Title: DeHydrogenases, Short chain (C55A6.4), Caenorhabditis elegans

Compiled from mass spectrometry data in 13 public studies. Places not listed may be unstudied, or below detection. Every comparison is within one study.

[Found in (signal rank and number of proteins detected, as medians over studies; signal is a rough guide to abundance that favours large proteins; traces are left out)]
• whole body	no. 1800 of 5100 (3 studies, 1400 to 2800)
• young adult	no. 1800 of 5200 (2 studies, 1500 to 2200)
• whole animal	no. 3000 of 5000 (3 studies, 2200 to 3400)
• whole organism	no. 3200 of 5100 (3 studies, 2600 to 3400)

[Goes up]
• daf-2(e1370) vs wild type, both at day 15 of adulthood — whole adult C. elegans worms — 5.8x (n=4)
• tif-1A RNAi vs control RNAi at adult day 12 — whole adult Caenorhabditis elegans worms fed E. coli HT115 — 6.4x (n=5)

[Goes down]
• day 6 vs day 0, wild type — insoluble protein aggregates from Caenorhabditis elegans — 1.9x (n=3)
• ncl-1 RNAi vs control RNAi at adult day 2 — whole adult Caenorhabditis elegans worms fed E. coli HT115 — 1.6x (n=5)
• adult day 12 vs adult day 2, both control RNAi — whole adult Caenorhabditis elegans worms fed E. coli HT115 — 8.8x (n=5)